## Extracellular vesicles released by mouse J774 macrophages with and without Coxiella burnetii infection

Coxiella burnetii, the agent of Q fever, replicates inside an enlarged lysosome-derived vacuole in host cells. It injects effector proteins through a type IVB secretion system that reshape host membrane traffic. Lysosomes can fuse with the plasma membrane and release their contents, and multivesicular bodies can release their internal vesicles as extracellular vesicles, including exosomes. Here, vesicles were collected from the culture medium of infected and uninfected J774 mouse macrophages and their protein content was compared.

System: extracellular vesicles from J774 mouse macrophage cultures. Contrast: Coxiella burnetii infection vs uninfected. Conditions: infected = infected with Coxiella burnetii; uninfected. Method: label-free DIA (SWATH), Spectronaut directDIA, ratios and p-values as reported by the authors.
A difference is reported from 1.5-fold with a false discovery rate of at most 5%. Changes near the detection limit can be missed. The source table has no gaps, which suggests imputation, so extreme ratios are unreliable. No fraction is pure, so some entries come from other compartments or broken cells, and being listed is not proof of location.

Of 1395 proteins compared, 87 were higher and 193 lower in “infected” than in “uninfected”.

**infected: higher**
Symbol	Protein name	Factor	q
Cd68	Macrosialin	6.3×	2e-20
Itm2c	Integral membrane protein 2C	3.8×	6e-09
Rhob	Rho-related GTP-binding protein RhoB	3×	2e-06
Ifi44	Interferon-induced protein 44	2.8×	0.002
Serinc1	Serine incorporator 1	2.7×	8e-06
Glmp	Glycosylated lysosomal membrane protein	2.7×	4e-05
Eef1d	Elongation factor 1-delta	2.6×	2e-11
Npc1	NPC intracellular cholesterol transporter 1	2.6×	0.004
Ldlr	Low-density lipoprotein receptor	2.5×	0.0007
Lamp2	Lysosome-associated membrane glycoprotein 2	2.5×	5e-07
Rpl22	Large ribosomal subunit protein eL22	2.4×	6e-09
Slc16a1	Monocarboxylate transporter 1	2.3×	2e-05
Rpl34	Large ribosomal subunit protein eL34	2.3×	9e-08
Gpr84	G-protein coupled receptor 84	2.3×	1e-09
Tmem106a	Transmembrane protein 106A	2.2×	4e-07
Tmem59	Transmembrane protein 59	2.2×	0.008
Eif1a	Eukaryotic translation initiation factor 1A	2.2×	0.0002
Fcer1g	High affinity immunoglobulin epsilon receptor subunit gamma	2.2×	5e-07
Slc38a2	Sodium-coupled neutral amino acid symporter 2	2.2×	1e-09
Cct6a	T-complex protein 1 subunit zeta	2.1×	3e-09
P2rx4	P2X purinoceptor 4	2.1×	0.005
Rpl31	Large ribosomal subunit protein eL31	2×	0.02
Cct5	T-complex protein 1 subunit epsilon	2×	8e-06
Irgm1	Immunity-related GTPase family M protein 1	2×	0.0008
Anxa5	Annexin A5	2×	0.0003
Slc37a2	Glucose-6-phosphate exchanger SLC37A2	2×	9e-05
Cct4	T-complex protein 1 subunit delta	2×	2e-06
Rnf149	E3 ubiquitin-protein ligase RNF149	2×	2e-05
Slc15a3	Solute carrier family 15 member 3	2×	0.0002
Lamp1	Lysosome-associated membrane glycoprotein 1	2×	0.0004
Mmp12	Macrophage metalloelastase	1.9×	2e-07
Cct3	T-complex protein 1 subunit gamma	1.9×	1e-05
Tcp1	T-complex protein 1 subunit alpha	1.9×	1e-06
Eef1b	Elongation factor 1-beta	1.9×	3e-05
Ipo4	Importin-4	1.9×	0.05
Fabp5	Fatty acid-binding protein 5	1.8×	6e-06
Sqstm1	Sequestosome-1	1.8×	0.0009
Slc1a5	Neutral amino acid transporter B(0)	1.8×	0.001
Golga7	Golgin subfamily A member 7	1.8×	5e-08
Hbb-y	Hemoglobin subunit epsilon-Y2	1.8×	0.01
Ndrg3	Protein NDRG3	1.8×	3e-05
Cd44	CD44 antigen	1.8×	0.002
Rps16	Small ribosomal subunit protein uS9	1.8×	2e-05
Rpl14	Large ribosomal subunit protein eL14	1.8×	0.04
Farsb	Phenylalanine--tRNA ligase beta subunit	1.8×	7e-05
Rpl15	Large ribosomal subunit protein eL15	1.8×	1e-05
Rac2	Ras-related C3 botulinum toxin substrate 2	1.8×	7e-07
Slc23a2	Solute carrier family 23 member 2	1.7×	2e-05
Cct8	T-complex protein 1 subunit theta	1.7×	2e-08
Eif3f	Eukaryotic translation initiation factor 3 subunit F	1.7×	1e-09
Scarb2	Lysosome membrane protein 2	1.7×	0.009
Slc16a10	Monocarboxylate transporter 10	1.7×	1e-05
Nap1l1	Nucleosome assembly protein 1-like 1	1.7×	0.02
Eif3d	Eukaryotic translation initiation factor 3 subunit D	1.7×	0.005
Atp6v0d1	V-type proton ATPase subunit d 1	1.7×	0.0004
Slc7a5	Large neutral amino acids transporter small subunit 1	1.7×	0.001
Rpl6	Large ribosomal subunit protein eL6	1.7×	4e-05
Atp6v1e1	V-type proton ATPase subunit E 1	1.7×	0.0002
Eif3c	Eukaryotic translation initiation factor 3 subunit C	1.7×	7e-05
Banf1	Barrier-to-autointegration factor	1.6×	0.0003
Lars1	Leucine--tRNA ligase, cytoplasmic	1.6×	4e-08
Abcf1	ATP-binding cassette sub-family F member 1	1.6×	6e-07
Cct2	T-complex protein 1 subunit beta	1.6×	1e-08
Srrt	Serrate RNA effector molecule homolog	1.6×	0.008
Arpc5	Actin-related protein 2/3 complex subunit 5	1.6×	0.0009
Rps9	Small ribosomal subunit protein uS4	1.6×	8e-07
Rps7	Small ribosomal subunit protein eS7	1.6×	1e-09
Anxa4	Annexin A4	1.6×	0.01
Rpl18	Large ribosomal subunit protein eL18	1.6×	5e-07
Slc4a7	Sodium bicarbonate cotransporter 3	1.6×	0.009
Samhd1	Deoxynucleoside triphosphate triphosphohydrolase SAMHD1	1.6×	0.002
Slc38a1	Sodium-coupled neutral amino acid symporter 1	1.6×	0.0005
Cars1	Cysteine--tRNA ligase, cytoplasmic	1.6×	0.03
Cct7	T-complex protein 1 subunit eta	1.6×	3e-05
Mif	Macrophage migration inhibitory factor	1.6×	3e-05
Rpl24	Large ribosomal subunit protein eL24	1.6×	9e-08
G6pdx	Glucose-6-phosphate 1-dehydrogenase X	1.5×	0.0005
Tkt	Transketolase	1.5×	3e-08
Lgals1	Galectin-1	1.5×	0.003
Eif3e	Eukaryotic translation initiation factor 3 subunit E	1.5×	0.0001
Snd1	Staphylococcal nuclease domain-containing protein 1	1.5×	1e-06
Lgals9	Galectin-9	1.5×	0.0007
Gars1	Glycine--tRNA ligase	1.5×	3e-06
Fbxo22	F-box only protein 22	1.5×	0.02
Esd	S-formylglutathione hydrolase	1.5×	6e-09
Rps8	Small ribosomal subunit protein eS8	1.5×	0.01
Ifitm3	Interferon-induced transmembrane protein 3	1.5×	3e-09

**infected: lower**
Gene	Protein name	Factor	q
Cd81	CD81 antigen	7.2×	1e-07
Itga4	Integrin alpha-4	6.1×	5e-08
Cd37	Leukocyte antigen CD37	5.9×	3e-09
Fv4	Retrovirus-related Env polyprotein from Fv-4 locus	5.6×	6e-06
C1qc	Complement C1q subcomponent subunit C	4.3×	5e-11
Adam9	Disintegrin and metalloproteinase domain-containing protein 9	4.1×	1e-07
C1qa	Complement C1q subcomponent subunit A	4×	1e-08
Igsf8	Immunoglobulin superfamily member 8	3.9×	4e-10
Sdcbp	Syntenin-1	3.9×	6e-06
Ttyh3	Protein tweety homolog 3	3.5×	3e-08
C1qb	Complement C1q subcomponent subunit B	3.5×	4e-10
Dnase1l1	Deoxyribonuclease-1-like 1	3.5×	2e-05
Cd9	CD9 antigen	3.4×	1e-05
Tgfbi	Transforming growth factor-beta-induced protein ig-h3	3.4×	5e-13
Itgb1	Integrin beta-1	3.3×	1e-07
Anpep	Aminopeptidase N	3.2×	2e-07
Cd82	CD82 antigen	3.1×	2e-07
Adam15	Disintegrin and metalloproteinase domain-containing protein 15	3×	0.0003
Arrdc1	Arrestin domain-containing protein 1	2.9×	1e-08
Srp14	Signal recognition particle 14 kDa protein	2.9×	4e-08
Adam10	Disintegrin and metalloproteinase domain-containing protein 10	2.8×	6e-07
Lrrc25	Leucine-rich repeat-containing protein 25	2.8×	9e-05
Cd14	Monocyte differentiation antigen CD14	2.8×	3e-05
Tspan14	Tetraspanin-14	2.7×	2e-06
Plscr3	Phospholipid scramblase 3	2.7×	6e-06
Timm50	Mitochondrial import inner membrane translocase subunit TIM50	2.7×	0.0002
Akr1c6	Estradiol 17 beta-dehydrogenase 5	2.7×	4e-08
Snx18	Sorting nexin-18	2.6×	0.0001
Itgb2	Integrin beta-2	2.6×	1e-05
Bst1	ADP-ribosyl cyclase/cyclic ADP-ribose hydrolase 2	2.6×	8e-05
Itgav	Integrin alpha-V	2.6×	0.0001
Lyz2	Lysozyme C-2	2.6×	2e-07
Cd180	CD180 antigen	2.6×	4e-07
Clec10a	C-type lectin domain family 10 member A	2.6×	5e-06
Smpdl3b	Acid sphingomyelinase-like phosphodiesterase 3b	2.5×	3e-07
Psmb7	Proteasome subunit beta type-7	2.5×	9e-05
Vps37b	Vacuolar protein sorting-associated protein 37B	2.5×	0.0001
Tspan5	Tetraspanin-5	2.4×	2e-06
Plxdc1	Plexin domain-containing protein 1	2.4×	1e-05
Plaur	Urokinase plasminogen activator surface receptor	2.4×	9e-05
Itgb5	Integrin beta-5	2.4×	9e-06
H1-1	Histone H1.1	2.4×	0.0001
Itgam	Integrin alpha-M	2.3×	2e-07
Igfals	Insulin-like growth factor-binding protein complex acid labile subunit	2.3×	4e-11
Dipk2a	Divergent protein kinase domain 2A	2.3×	6e-09
Cfp	Properdin	2.2×	4e-09
Comt	Catechol O-methyltransferase	2.2×	3e-05
Fgg	Fibrinogen gamma chain	2.2×	1e-08
A2m	Alpha-2-macroglobulin-P	2.2×	6e-06
Cr1l	Complement component receptor 1-like protein	2.2×	1e-05
Lrp1	Prolow-density lipoprotein receptor-related protein 1	2.2×	3e-13
Tubb1	Tubulin beta-1 chain	2.2×	1e-05
Tsg101	Tumor susceptibility gene 101 protein	2.2×	4e-05
Ctsa	Lysosomal protective protein	2.2×	8e-06
Itgb3	Integrin beta-3	2.1×	5e-09
Pdcd6ip	Programmed cell death 6-interacting protein	2.1×	4e-06
Msr1	Macrophage scavenger receptor types I and II	2.1×	0.001
Itga6	Integrin alpha-6	2.1×	0.0001
Man2b1	Lysosomal alpha-mannosidase	2.1×	3e-11
Actbl2	Beta-actin-like protein 2	2.1×	3e-06
Psmb1	Proteasome subunit beta type-1	2.1×	9e-10
Emilin2	EMILIN-2	2.1×	2e-07
Rgn	Regucalcin	2×	6e-06
Rap1b	Ras-related protein Rap-1b	2×	3e-06
Cpn1	Carboxypeptidase N catalytic chain	2×	4e-07
Psmb4	Proteasome subunit beta type-4	2×	7e-09
Col6a2	Collagen alpha-2(VI) chain	2×	4e-10
Sh3gl1	Endophilin-A2	2×	0.0003
Tie1	Tyrosine-protein kinase receptor Tie-1	1.9×	4e-07
Nrp1	Neuropilin-1	1.9×	2e-05
Plau	Urokinase-type plasminogen activator	1.9×	9e-06
Nrp2	Neuropilin-2	1.9×	4e-08
Ppp1cb	Serine/threonine-protein phosphatase PP1-beta catalytic subunit	1.9×	2e-05
Sema7a	Semaphorin-7A	1.9×	0.01
Fcgr3	Low affinity immunoglobulin gamma Fc region receptor III	1.9×	5e-07
Chmp4b	Charged multivesicular body protein 4b	1.9×	0.0006
C4b	Complement C4-B	1.9×	4e-08
Acta2	Actin, aortic smooth muscle	1.9×	3e-13
Grn	Progranulin	1.9×	2e-05
Racgap1	Rac GTPase-activating protein 1	1.8×	1e-08
Fbln1	Fibulin-1	1.8×	0.0002
Fhl1	Four and a half LIM domains protein 1	1.8×	1e-05
Sirpa	Tyrosine-protein phosphatase non-receptor type substrate 1	1.8×	0.0006
Psmb2	Proteasome subunit beta type-2	1.8×	9e-10
Aldh8a1	2-aminomuconic semialdehyde dehydrogenase	1.8×	3e-06
Alcam	CD166 antigen	1.8×	2e-05
Hspa1l	Heat shock 70 kDa protein 1-like	1.8×	8e-07
Commd5	COMM domain-containing protein 5	1.8×	0.02
Notch2	Neurogenic locus notch homolog protein 2	1.8×	4e-07
C8b	Complement component C8 beta chain	1.8×	5e-10
Baz1a	Bromodomain adjacent to zinc finger domain protein 1A	1.8×	0.008
Psma1	Proteasome subunit alpha type-1	1.8×	9e-12
Sgce	Epsilon-sarcoglycan	1.7×	0.0006
Ly86	Lymphocyte antigen 86	1.7×	0.0002
Mapre2	Microtubule-associated protein RP/EB family member 2	1.7×	3e-09
Ilk	Scaffold protein ILK	1.7×	1e-06
Gstm2/Gstm7	Glutathione S-transferase Mu 2	1.7×	8e-06
Ctbp1	C-terminal-binding protein 1	1.7×	2e-05
Postn	Periostin	1.7×	4e-11
Mst1	Hepatocyte growth factor-like protein	1.7×	2e-08
Lpl	Lipoprotein lipase	1.7×	0.0003
Srsf3	Serine/arginine-rich splicing factor 3	1.7×	2e-06
Lamb1	Laminin subunit beta-1	1.7×	5e-10
Plod1	Procollagen-lysine,2-oxoglutarate 5-dioxygenase 1	1.7×	1e-06
P4ha1	Prolyl 4-hydroxylase subunit alpha-1	1.7×	0.0004
Apob	Apolipoprotein B-100	1.7×	7e-07
Tubb4a	Tubulin beta-4A chain	1.7×	4e-06
Psma5	Proteasome subunit alpha type-5	1.7×	4e-11
Dnpep	Aspartyl aminopeptidase	1.7×	7e-07
Lims1	LIM and senescent cell antigen-like-containing domain protein 1	1.7×	2e-09
Psma2	Proteasome subunit alpha type-2	1.7×	2e-11
Cpb2	Carboxypeptidase B2	1.7×	1e-10
Nid1	Nidogen-1	1.7×	2e-05
Rab1b	Ras-related protein Rab-1B	1.7×	0.0002
Itga5	Integrin alpha-5	1.7×	2e-05
Tuba4a	Tubulin alpha-4A chain	1.7×	5e-10
Serpinc1	Antithrombin-III	1.7×	4e-12
Napsa	Napsin-A	1.7×	4e-06
Plg	Plasminogen	1.7×	4e-08
Sh3glb1	Endophilin-B1	1.7×	8e-07
Gsn	Gelsolin	1.7×	6e-11
Hexa	Beta-hexosaminidase subunit alpha	1.7×	5e-11
Pepd	Xaa-Pro dipeptidase	1.7×	3e-07
Ctsb	Cathepsin B	1.7×	9e-12
Dnmt3a	DNA (cytosine-5)-methyltransferase 3A	1.7×	0.05
Pabpc1	Polyadenylate-binding protein 1	1.7×	2e-05
Psma7	Proteasome subunit alpha type-7	1.6×	2e-11
Psmb5	Proteasome subunit beta type-5	1.6×	7e-07
Fgb	Fibrinogen beta chain	1.6×	0.002
Hebp1	Heme-binding protein 1	1.6×	0.002
Mrc2	C-type mannose receptor 2	1.6×	6e-06
Spon1	Spondin-1	1.6×	4e-08
Ube2i	SUMO-conjugating enzyme UBC9	1.6×	0.004
Ldhb	L-lactate dehydrogenase B chain	1.6×	1e-09
Psmg2	Proteasome assembly chaperone 2	1.6×	0.02
Mfge8	Lactadherin	1.6×	0.0004
Eml2	Echinoderm microtubule-associated protein-like 2	1.6×	5e-11
Adamtsl2	ADAMTS-like protein 2	1.6×	0.02
Lgalsl	Galectin-related protein	1.6×	1e-07
Serpinh1	Serpin H1	1.6×	2e-08
F5	Coagulation factor V	1.6×	2e-11
Man2a1	Alpha-mannosidase 2	1.6×	7e-06
Hpd	4-hydroxyphenylpyruvate dioxygenase	1.6×	9e-11
Vrk1	Serine/threonine-protein kinase VRK1	1.6×	2e-05
Reln	Reelin	1.6×	1e-07
Naga	Alpha-N-acetylgalactosaminidase	1.6×	8e-06
Olfml3	Olfactomedin-like protein 3	1.6×	8e-07
F2	Prothrombin	1.6×	1e-07
Edil3	EGF-like repeat and discoidin I-like domain-containing protein 3	1.6×	0.0004
Htra1	Serine protease HTRA1	1.6×	2e-07
Itih3	Inter-alpha-trypsin inhibitor heavy chain H3	1.6×	9e-10
Ogn	Mimecan	1.6×	7e-09
Cdh11	Cadherin-11	1.6×	2e-05
Rasgrp2	RAS guanyl-releasing protein 2	1.6×	9e-05
Fuca2	Plasma alpha-L-fucosidase	1.6×	0.007
Psap	Prosaposin	1.6×	8e-06
Psmb8	Proteasome subunit beta type-8	1.6×	8e-09
Hcfc1	Host cell factor 1	1.6×	0.004
Psma6	Proteasome subunit alpha type-6	1.6×	8e-08
Tagln2	Transgelin-2	1.6×	3e-07
Fuca1	Tissue alpha-L-fucosidase	1.6×	5e-05
Col12a1	Collagen alpha-1(XII) chain	1.6×	0.0004
Alb	Albumin	1.6×	0.0007
Gdi1	Rab GDP dissociation inhibitor alpha	1.6×	2e-07
Galm	Galactose mutarotase	1.6×	5e-07
Comp	Cartilage oligomeric matrix protein	1.6×	2e-11
Fn1	Fibronectin	1.6×	9e-09
F13a1	Coagulation factor XIII A chain	1.6×	0.0002
Neo1	Neogenin	1.6×	0.0002
Pygl	Glycogen phosphorylase, liver form	1.6×	2e-09
Psmb6	Proteasome subunit beta type-6	1.6×	2e-06
Vcp	Transitional endoplasmic reticulum ATPase	1.5×	1e-06
Scyl1	N-terminal kinase-like protein	1.5×	0.0002
Srsf2	Serine/arginine-rich splicing factor 2	1.5×	7e-05
Cdk1	Cyclin-dependent kinase 1	1.5×	6e-09
Blmh	Bleomycin hydrolase	1.5×	0.0005
St3gal1	CMP-N-acetylneuraminate-beta-galactosamide-alpha-2,3-sialyltransferase 1	1.5×	0.04
Vasp	Vasodilator-stimulated phosphoprotein	1.5×	0.008
Ugdh	UDP-glucose 6-dehydrogenase	1.5×	4e-09
Phgdh	D-3-phosphoglycerate dehydrogenase	1.5×	1e-08
Ugp2	UTP--glucose-1-phosphate uridylyltransferase	1.5×	8e-09
Pld4	5'-3' exonuclease PLD4	1.5×	0.0002
Fap	Prolyl endopeptidase FAP	1.5×	0.0003
Aldh1l1	Cytosolic 10-formyltetrahydrofolate dehydrogenase	1.5×	5e-08
Plxdc2	Plexin domain-containing protein 2	1.5×	1e-05
Drg2	Developmentally-regulated GTP-binding protein 2	1.5×	7e-05
Lcp2	Lymphocyte cytosolic protein 2	1.5×	6e-06
Psma3	Proteasome subunit alpha type-3	1.5×	2e-05
Rsu1	Ras suppressor protein 1	1.5×	8e-10
Psmb3	Proteasome subunit beta type-3	1.5×	2e-08
Masp1	Mannan-binding lectin serine protease 1	1.5×	3e-09
Metap1	Methionine aminopeptidase 1	1.5×	0.04
Hspa1b/Hspa1a	Heat shock 70 kDa protein 1B	1.5×	3e-10

Lysosomal membrane proteins are higher in vesicles from infected cells, including CD68, LAMP2, GLMP, NPC1 and TMEM106A, which points to more release of lysosome-derived material. The classic small-vesicle (exosome) tetraspanins CD81, CD9 and CD82 are lower, as are syntenin-1 and ARRDC1, so the mix of vesicle types probably differs between the conditions. Equal amounts of vesicle protein were compared, so these are changes in relative composition, not in the total amount of vesicles released.